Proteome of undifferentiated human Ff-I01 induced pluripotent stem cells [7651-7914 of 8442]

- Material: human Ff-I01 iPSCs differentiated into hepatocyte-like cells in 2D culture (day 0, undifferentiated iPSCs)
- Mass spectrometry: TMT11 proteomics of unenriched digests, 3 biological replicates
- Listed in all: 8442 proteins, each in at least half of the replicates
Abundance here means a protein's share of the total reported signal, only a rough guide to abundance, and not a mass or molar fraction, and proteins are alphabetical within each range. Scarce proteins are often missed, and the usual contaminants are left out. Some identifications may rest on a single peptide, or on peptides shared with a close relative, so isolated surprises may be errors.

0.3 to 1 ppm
ADAL (Adenosine deaminase-like protein) [H3BUD6]; ADCK1 (Uncharacterized aarF domain-containing protein kinase 1) [F8W9Q8]; ADIPOR1 (Adiponectin receptor protein 1) [F8W782]; AMMECR1L (AMMECR1-like protein) [Q6DCA0]; ANAPC11 (Anaphase-promoting complex subunit 11) [Q9NYG5]; ANGPT1 (Angiopoietin-1) [Q15389]; ANGPTL3 (Angiopoietin-related protein 3) [Q9Y5C1]; ANKRD54 (Ankyrin repeat domain-containing protein 54) [Q6NXT1]; ANO1 (Anoctamin) [E9PP68]; ARG1 (Arginase-1) [P05089]; ARHGAP31 (Rho GTPase-activating protein 31) [C9J652]; ARLN (Sarcoplasmic/endoplasmic reticulum calcium ATPase regulator ARLN) [Q8WVX3]; ARMCX4 (Armadillo repeat-containing X-linked protein 4) [Q5H9R4]; ARR3 (Arrestin-C) [P36575]; ATAD5 (ATPase family AAA domain-containing protein 5) [Q96QE3]; ATF3 (Cyclic AMP-dependent transcription factor ATF-3) [Q5VTZ4]; AZI2 (5-azacytidine-induced protein 2) [Q9H6S1]; BAG1 (BAG family molecular chaperone regulator 1) [J3QTA2]; BAZ2B (Bromodomain adjacent to zinc finger domain protein 2B) [H7C1I6]; C1orf43 (Protein C1orf43) [Q9BWL3].
C1S (Complement C1s subcomponent) [F8WCZ6]; CAB39L (Calcium-binding protein 39-like) [B7ZBJ4]; CABLES2 (CDK5 and ABL1 enzyme substrate 2) [Q9BTV7]; CBARP (Voltage-dependent calcium channel beta subunit-associated regulatory protein) [Q8N350]; CCDC14 (Coiled-coil domain-containing protein 14) [J3QT39]; CCP110 (Centriolar coiled-coil protein of 110 kDa) [O43303]; CDC42SE2 (CDC42 small effector protein 2) [D6REL0]; CDCA7 (Cell division cycle-associated protein 7) [Q9BWT1]; CDH13 (Cadherin-13) [P55290]; CDKN1B (Cyclin-dependent kinase inhibitor 1B) [P46527]; CDYL2 (Chromodomain Y-like protein 2) [Q8N8U2]; CEBPA (CCAAT/enhancer-binding protein alpha) [P49715]; CENPN (Centromere protein N) [H3BRU7]; CEP128 (Centrosomal protein of 128 kDa) [H0YJE3]; CEP162 (Centrosomal protein of 162 kDa) [Q5TB80]; CEP164 (Centrosomal protein of 164 kDa) [Q9UPV0]; CERK (Ceramide kinase) [F8WFD8]; CERKL (Ceramide kinase-like protein) [Q49MI3]; CHMP4C (Charged multivesicular body protein 4c) [Q96CF2]; CHST3 (Carbohydrate sulfotransferase 3) [Q7LGC8].
CIDEB (Lipid transferase CIDEB) [Q9UHD4]; CMTM4 (CKLF-like MARVEL transmembrane domain-containing protein 4) [J3QRP2]; CNEP1R1 (Nuclear envelope phosphatase-regulatory subunit 1) [H3BN40]; CNKSR2 (Connector enhancer of kinase suppressor of ras 2) [Q8WXI2]; CNTNAP3 (Contactin-associated protein-like 3B) [B1AMA1]; COL9A2 (Collagen alpha-2(IX) chain) [Q14055]; CREB3L3 (Cyclic AMP-responsive element-binding protein 3-like protein 3) [Q68CJ9]; CSGALNACT2 (Chondroitin sulfate N-acetylgalactosaminyltransferase 2) [Q8N6G5]; CSNK1D (Casein kinase I isoform delta) [P48730]; CSPP1 (Centrosome and spindle pole-associated protein 1) [Q1MSJ5]; CTNND2 (Catenin delta-2) [Q9UQB3]; CYTH1 (Cytohesin-1) [Q15438]; DCAF10 (DDB1- and CUL4-associated factor 10) [Q5QP82]; DCBLD1 (Discoidin, CUB and LCCL domain-containing protein 1) [Q8N8Z6]; DCUN1D4 (DCN1-like protein) [B4DH26]; DDC (Aromatic-L-amino-acid decarboxylase) [P20711]; DDX11 (ATP-dependent DNA helicase DDX11) [Q96FC9]; DGAT2 (Diacylglycerol O-acyltransferase 2) [Q96PD7]; DGCR2 (Integral membrane protein DGCR2/IDD) [P98153]; DIO3 (Thyroxine 5-deiodinase) [P55073].
DNM3 (Dynamin-3) [E5RHK8]; DUSP22 (Dual specificity protein phosphatase 22) [Q9NRW4]; DYNC1I1 (Cytoplasmic dynein 1 intermediate chain 1) [O14576]; E2F3 (Transcription factor E2F3) [O00716]; EDARADD (Ectodysplasin-A receptor-associated adapter protein) [Q8WWZ3]; EDEM2 (alpha-1,2-Mannosidase) [B4E1F4]; ELAVL2 (ELAV-like protein 2) [B1AM49]; ELL2 (RNA polymerase II elongation factor ELL2) [O00472]; EOLA2 (Protein EOLA2) [Q96DE9]; ERICH2 (Glutamate-rich protein 2) [A1L162]; ESRRA (Steroid hormone receptor ERR1) [P11474]; FAM13A (Protein FAM13A) [E9PGM7]; FAM20C (Extracellular serine/threonine protein kinase FAM20C) [Q8IXL6]; FAM219B (Protein FAM219B) [H3BNG0]; FANCA (Fanconi anemia group A protein) [H3BRT6]; FBRSL1 (Fibrosin-1-like protein) [J3KN27]; FBXL19 (F-box/LRR-repeat protein 19) [H3BME1]; FBXL6 (F-box/LRR-repeat protein 6) [Q8N531]; FCGRT (IgG receptor FcRn large subunit p51) [M0R0H0]; FER (Tyrosine-protein kinase Fer) [P16591].
FZD4 (Frizzled-4) [Q9ULV1]; FZD6 (Frizzled-6) [O60353]; GALNT11 (Polypeptide N-acetylgalactosaminyltransferase 11) [Q8NCW6]; GALNT6 (Polypeptide N-acetylgalactosaminyltransferase 6) [Q8NCL4]; GNAZ (Guanine nucleotide-binding protein G(z) subunit alpha) [P19086]; GPR108 (Protein GPR108) [M0R1G1]; GREB1 (Protein GREB1) [Q4ZG55]; GRTP1 (Growth hormone-regulated TBC protein 1) [Q5TC63]; H2AX (Histone H2AX) [P16104]; H7C0C1 (ATP synthase peripheral stalk subunit OSCP, mitochondrial); HABP4 (Intracellular hyaluronan-binding protein 4) [Q5JVS0]; HERC5 (E3 ISG15--protein ligase HERC5) [E9PBL0]; HEXIM2 (Protein HEXIM2) [Q96MH2]; HGSNAT (Heparan-alpha-glucosaminide N-acetyltransferase) [Q68CP4]; HSD3B7 (3 beta-hydroxysteroid dehydrogenase type 7) [Q9H2F3]; IGFBPL1 (Insulin-like growth factor-binding protein-like 1) [Q8WX77]; ING2 (Inhibitor of growth protein 2) [Q9H160]; ING5 (Inhibitor of growth protein 5) [E9PEN0]; INIP (SOSS complex subunit C) [Q9NRY2]; INO80B (INO80 complex subunit B) [Q9C086].
ITGA9 (Integrin alpha-9) [Q13797]; ITPRIPL2 (Inositol 1,4,5-trisphosphate receptor-interacting protein-like 2) [Q3MIP1]; JAG2 (Protein jagged-2) [Q9Y219]; JRK (Jerky protein homolog) [O75564]; KATNIP (Katanin-interacting protein) [O60303]; KCNK1 (Potassium channel subfamily K member 1) [O00180]; KCTD13 (BTB/POZ domain-containing adapter for CUL3-mediated RhoA degradation protein 1) [Q8WZ19]; KDELR1 (ER lumen protein-retaining receptor 1) [P24390]; KIAA0430 (Meiosis arrest female protein 1) [G8JLP4]; KIFC3 (Kinesin-like protein) [B7Z896]; KLF8 (Krueppel-like factor 8) [O95600]; KYNU (Kynureninase) [Q16719]; LETMD1 (LETM1 domain-containing protein 1) [F8VZA2]; LIN54 (Protein lin-54 homolog) [Q6MZP7]; LPIN2 (Phosphatidate phosphatase LPIN2) [Q92539]; LRP10 (Low-density lipoprotein receptor-related protein 10) [Q7Z4F1]; LRRC8E (Volume-regulated anion channel subunit LRRC8E) [Q6NSJ5]; LRRIQ1 (Leucine-rich repeat- and IQ domain-containing protein 1) [Q96JM4]; LTBP1 (Latent-transforming growth factor beta-binding protein 1) [Q14766]; LYRM9 (LYR motif-containing protein 9) [D6RAR2].
MAGEH1 (Melanoma-associated antigen H1) [Q9H213]; MAST2 (Microtubule-associated serine/threonine-protein kinase 2) [Q6P0Q8]; MEIS1 (Homeobox protein Meis1) [E9PDC4]; METAP1D (Methionine aminopeptidase 1D, mitochondrial) [Q6UB28]; MFSD1 (Lysosomal dipeptide transporter MFSD1) [Q9H3U5]; MIB2 (E3 ubiquitin-protein ligase MIB2) [H0YAM8]; MREG (Melanoregulin) [Q8N565]; MSL1 (Male-specific lethal 1 homolog) [J3KSZ8]; MT-ND5 (NADH-ubiquinone oxidoreductase chain 5) [P03915]; MTSS2 (Protein MTSS 2) [Q765P7]; MUSTN1 (Musculoskeletal embryonic nuclear protein 1) [Q8IVN3]; MYL4 (Myosin light chain 4) [I3L1K6]; NAPB (Beta-soluble NSF attachment protein) [Q9H115]; NAT1 (Arylamine N-acetyltransferase 1) [F5H5R8]; NBEAL1 (Neurobeachin-like protein 1) [Q6ZS30]; NCKAP5L (Nck-associated protein 5-like) [Q9HCH0]; NEB (Nebulin) [H0Y786]; NEK4 (Serine/threonine-protein kinase Nek4) [E7EX48]; NET1 (Neuroepithelial cell-transforming gene 1 protein) [Q7Z628]; NFATC1 (Nuclear factor of activated T-cells, cytoplasmic 1) [O95644].
NID2 (Nidogen-2) [H0YJV3]; NOL3 (Nucleolar protein 3) [H3BM67]; ODC1 (Ornithine decarboxylase) [P11926]; ORAOV1 (Oral cancer-overexpressed protein 1) [H3BPK6]; OSCP1 (Protein OSCP1) [C9JF58]; PABIR2 (PABIR family member 2) [Q7Z309]; PARP16 (Protein mono-ADP-ribosyltransferase PARP16) [Q8N5Y8]; PDCD7 (Programmed cell death protein 7) [Q8N8D1]; PDSS1 (All trans-polyprenyl-diphosphate synthase PDSS1) [Q5T2R2]; PECAM1 (Platelet endothelial cell adhesion molecule) [P16284]; PET117 (Protein PET117 homolog, mitochondrial) [Q6UWS5]; PHAF1 (Phagosome assembly factor 1) [Q9BSU1]; PHYKPL (5-phosphohydroxy-L-lysine phospho-lyase) [H7BYK2]; PJA1 (E3 ubiquitin-protein ligase Praja-1) [Q8NG27]; PKP3 (Plakophilin-3) [Q9Y446]; PLCB4 (1-phosphatidylinositol 4,5-bisphosphate phosphodiesterase beta-4) [Q15147]; PLCXD3 (PI-PLC X domain-containing protein 3) [Q63HM9]; PLEKHG6 (Pleckstrin homology domain-containing family G member 6) [Q3KR16]; PLXND1 (Plexin-D1) [Q9Y4D7]; POC1A (POC1 centriolar protein homolog A) [Q8NBT0].
POLD4 (DNA polymerase delta subunit 4) [Q9HCU8]; PPM1J (Protein phosphatase 1J) [Q5JR12]; PPTC7 (Protein phosphatase PTC7 homolog) [Q8NI37]; PRDM2 (PR domain zinc finger protein 2) [Q13029]; PRKD1 (Serine/threonine-protein kinase) [F8WBA3]; PRODH2 (Probable proline dehydrogenase 2) [K7ENT8]; PSD3 (PH and SEC7 domain-containing protein 3) [E5RJ29]; PSEN2 (Presenilin) [E5RJ26]; PYGM (Glycogen phosphorylase, muscle form) [P11217]; RAD51D (DNA repair protein RAD51 homolog 4) [O75771]; RAVER1 (Ribonucleoprotein PTB-binding 1) [Q8IY67]; RBP2 (Retinol-binding protein 2) [P50120]; RDH10 (Retinol dehydrogenase 10) [Q8IZV5]; RECK (Reversion-inducing cysteine-rich protein with Kazal motifs) [O95980]; RGPD5 (RANBP2-like and GRIP domain-containing protein 5/6) [Q99666]; RGS3 (Regulator of G-protein signaling 3) [P49796]; RND1 (Rho-related GTP-binding protein Rho6) [H0YHG7]; RPP21 (Ribonuclease P protein subunit p21) [B0S836]; RRAGB (Ras-related GTP-binding protein B) [Q5VZM2]; RRN3 (RNA polymerase I-specific transcription initiation factor RRN3) [F5H148].
SCNM1 (Sodium channel modifier 1) [Q9BWG6]; SDC3 (Syndecan) [D3DPN2]; SEC14L2 (SEC14-like protein 2) [O76054]; SECISBP2L (Selenocysteine insertion sequence-binding protein 2-like) [Q93073]; SGO2 (Shugoshin 2) [Q562F6]; SH3BP5L (SH3 domain-binding protein 5-like) [Q7L8J4]; SH3TC1 (SH3 domain and tetratricopeptide repeat-containing protein 1) [F5GXD3]; SIAH1 (E3 ubiquitin-protein ligase SIAH1) [Q8IUQ4]; SLC19A1 (Reduced folate transporter) [P41440]; SLC22A5 (Organic cation/carnitine transporter 2) [O76082]; SLC25A16 (Solute carrier family 25 member 16) [P16260]; SLC25A35 (Solute carrier family 25 member 35) [Q3KQZ1]; SLC25A42 (Mitochondrial coenzyme A transporter SLC25A42) [Q86VD7]; SLC2A10 (Solute carrier family 2, facilitated glucose transporter member 10) [O95528]; SLC2A6 (Solute carrier family 2, facilitated glucose transporter member 6) [Q9UGQ3]; SLC35A3 (UDP-N-acetylglucosamine transporter) [Q9Y2D2]; SLC35F6 (Solute carrier family 35 member F6) [Q8N357]; SLC41A3 (Solute carrier family 41 member 3) [Q96GZ6]; SLC43A1 (Large neutral amino acids transporter small subunit 3) [O75387]; SLC46A1 (Proton-coupled folate transporter) [C9JSZ2].
SLC7A7 (Y+L amino acid transporter 1) [Q9UM01]; SLCO2B1 (Solute carrier organic anion transporter family member 2B1) [O94956]; SMAD6 (Mothers against decapentaplegic homolog 6) [O43541]; SMOX (Spermine oxidase) [Q5TE25]; SNX13 (Sorting nexin-13) [B8ZZT9]; SOX3 (Transcription factor SOX-3) [P41225]; SPATA33 (Spermatogenesis-associated protein 33) [J3KRC8]; SPIRE1 (Protein spire homolog 1) [Q08AE8]; SPPL2A (Signal peptide peptidase-like 2A) [H0YNA7]; SPRYD3 (SPRY domain-containing protein 3) [F8VWW7]; SREK1IP1 (Protein SREK1IP1) [Q8N9Q2]; SRPX (Sushi repeat-containing protein SRPX) [P78539]; SSH1 (Protein phosphatase Slingshot homolog 1) [Q8WYL5]; ST8SIA4 (CMP-N-acetylneuraminate-poly-alpha-2,8-sialyltransferase) [Q92187]; STAMBPL1 (AMSH-like protease) [Q96FJ0]; STARD10 (PCTP-like protein) [F5H8H3]; STAT5A (Signal transducer and activator of transcription) [K7EK35]; STIM2 (Stromal interaction molecule 2) [F5GXJ4]; STOML1 (Stomatin-like protein 1) [Q9UBI4]; STRA6 (Stimulated by retinoic acid gene 6 protein homolog) [I3NI08].
STRADA (STE20-related kinase adapter protein alpha) [J3QS66]; SULT2A1 (Sulfotransferase 2A1) [Q06520]; SUPT3H (Transcription initiation protein SPT3 homolog) [O75486]; SZT2 (KICSTOR complex protein SZT2) [Q5T011]; TAFA4 (Chemokine-like protein TAFA-4) [Q96LR4]; TAGLN3 (Transgelin-3) [Q9UI15]; TATDN2 (3'-5' RNA nuclease TATDN2) [Q93075]; TBX3 (T-box transcription factor TBX3) [O15119]; TECPR1 (Tectonin beta-propeller repeat-containing protein 1) [Q7Z6L1]; TEPSIN (AP-4 complex accessory subunit Tepsin) [Q96N21]; TESK2 (Dual specificity testis-specific protein kinase 2) [Q96S53]; TMEM14C (Transmembrane protein 14C) [Q9P0S9]; TMEM160 (Transmembrane protein 160) [Q9NX00]; TMEM98 (Transmembrane protein 98) [C9J3Y0]; TNRC18 (Trinucleotide repeat-containing gene 18 protein) [H9KVB4]; TNRC6A (Trinucleotide repeat-containing gene 6A protein) [Q8NDV7]; TRADD (Tumor necrosis factor receptor type 1-associated DEATH domain protein) [Q15628]; TRAF3IP2 (E3 ubiquitin ligase TRAF3IP2) [O43734]; TRAF5 (TNF receptor-associated factor 5) [F5H1P7]; TRO (Trophinin) [Q12816].
TSEN2 (tRNA-splicing endonuclease subunit Sen2) [C9J7Z4]; UNC93B1 (Protein unc-93 homolog B1) [Q9H1C4]; USP20 (Ubiquitin carboxyl-terminal hydrolase 20) [Q9Y2K6]; USP30 (Ubiquitin carboxyl-terminal hydrolase) [B3KUS5]; USP32 (Ubiquitin carboxyl-terminal hydrolase 32) [Q8NFA0]; VAV3 (Guanine nucleotide exchange factor VAV3) [H0YDG2]; WWOX (WW domain-containing oxidoreductase) [Q9NZC7]; ZBTB12 (Zinc finger and BTB domain-containing protein 12) [Q9Y330]; ZC3H12A (Endoribonuclease ZC3H12A) [Q5D1E8]; ZDHHC9 (Palmitoyltransferase) [Q5JYE8]; ZFHX3 (Zinc finger homeobox protein 3) [Q15911]; ZKSCAN4 (Zinc finger protein with KRAB and SCAN domains 4) [Q969J2]; ZMAT5 (Zinc finger matrin-type protein 5) [Q9UDW3]; ZNF384 (Zinc finger protein 384) [F8W6Q3]; ZNF408 (Zinc finger protein 408) [Q9H9D4]; ZNF445 (Zinc finger protein 445) [P59923]; ZNF496 (Zinc finger protein 496) [Q96IT1]; ZNF627 (Zinc finger protein 627) [Q7L945]; ZNF696 (Zinc finger protein 696) [Q9H7X3]; ZNF91 (Zinc finger protein 91) [Q05481].
ZNFX1 (NFX1-type zinc finger-containing protein 1) [Q5JXR7]; ZNHIT1 (Zinc finger HIT domain-containing protein 1) [O43257]; ZSCAN25 (Zinc finger and SCAN domain-containing protein 25) [Q6NSZ9]; ZSCAN29 (Zinc finger and SCAN domain-containing protein 29) [Q8IWY8].